## Serpin family B member 6 (SERPINB6) in Canis lupus [J9NZ77]

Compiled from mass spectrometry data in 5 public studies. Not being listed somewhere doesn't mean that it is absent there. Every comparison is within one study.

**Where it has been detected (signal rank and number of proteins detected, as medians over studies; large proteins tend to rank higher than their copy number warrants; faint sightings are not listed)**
* palaeofaeces: no. 4 of 33 (1 study)
* endothelial colony-forming cells: no. 300 of 7200 (1 study)
* SI-6 cells (Canis lupus familiaris with Influenza A virus): no. 800 of 1300 (1 study)

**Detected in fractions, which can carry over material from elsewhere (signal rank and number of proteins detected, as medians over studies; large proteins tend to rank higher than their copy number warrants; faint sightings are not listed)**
* ileum, mucus: no. 230 of 3100 (1 study)
* jejunum, mucus: no. 280 of 3500 (1 study)
* adipose-derived mesenchymal stem cells, culture medium: no. 140 of 770 (1 study)
* duodenum, mucus: no. 320 of 3300 (1 study)
* distal colon, mucus: no. 360 of 3600 (1 study)
* proximal colon, mucus: no. 440 of 3200 (1 study)
* cecum, mucus: no. 640 of 2700 (1 study)